## Homo sapiens Ciliary microtubule inner protein 6 (CIMIP6)

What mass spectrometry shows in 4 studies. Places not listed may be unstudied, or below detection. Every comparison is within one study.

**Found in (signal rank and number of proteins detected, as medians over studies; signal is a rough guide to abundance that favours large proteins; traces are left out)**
- dental pulp stem cells	#2500 of 4400 (1 study)
- sperm	#3800 of 6800 (2 studies, 2200 to 5300)

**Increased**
- toxic epidermal necrolysis vs healthy skin — pan-cytokeratin-positive keratinocytes laser-microdissected from FFPE skin biopsies of people — 1.5x (n=5)